60S ribosomal protein L34, putative (Tb927.11.9730) in Trypanosoma brucei

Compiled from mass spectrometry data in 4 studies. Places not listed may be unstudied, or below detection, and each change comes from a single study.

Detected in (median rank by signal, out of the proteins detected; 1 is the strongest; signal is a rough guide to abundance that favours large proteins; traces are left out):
• cultured cells | no. 140 of 3600 (3 studies, 140 to 500)
• bloodstream form | no. 220 of 3900 (1 study)

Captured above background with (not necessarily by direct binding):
• streptavidin pull-downs from Trypanosoma brucei bloodstream forms | CARP3-BirA* proximity labelling vs control | quantified only in CARP3-BirA* (n=3)